GPATCH8 G-patch domain containing 8 in Gallus gallus [A0A1D5PKM3]

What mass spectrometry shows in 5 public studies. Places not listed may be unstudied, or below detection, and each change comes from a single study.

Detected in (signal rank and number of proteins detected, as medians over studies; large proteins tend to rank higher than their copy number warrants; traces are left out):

- bursa of Fabricius (Gallus gallus with Reticuloendotheliosis virus) | #2000 of 5600 (1 study)
- DT40 cells | #2800 of 6100 (1 study)
- chondrogenic micromass culture | #4100 of 5900 (1 study)

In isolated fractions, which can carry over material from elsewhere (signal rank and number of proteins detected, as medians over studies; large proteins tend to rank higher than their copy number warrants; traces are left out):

- DT40 cells, chromatin | #870 of 4200 (1 study)

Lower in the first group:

- day 15 vs day 1 of chondrogenic culture [chondrogenic micromass cultures from chicken embryonic limb bud chondroprogenitor cells]: 2.4x (n=3)
- day 6 vs day 1 of chondrogenic culture [chondrogenic micromass cultures from chicken embryonic limb bud chondroprogenitor cells]: 3.8x (n=3)

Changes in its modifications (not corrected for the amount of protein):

- S765+S767 phosphorylation (A0A1D5PKM3): diapause (cold storage at 16 °C for about a week) vs fresh [chicken embryos (blastoderm)]: 1.8x lower (n=3)
- S765+S767 phosphorylation (A0A1D5PKM3): 4 h incubation at 37.8 °C vs diapause [chicken embryos (blastoderm)]: 1.7x higher (n=3)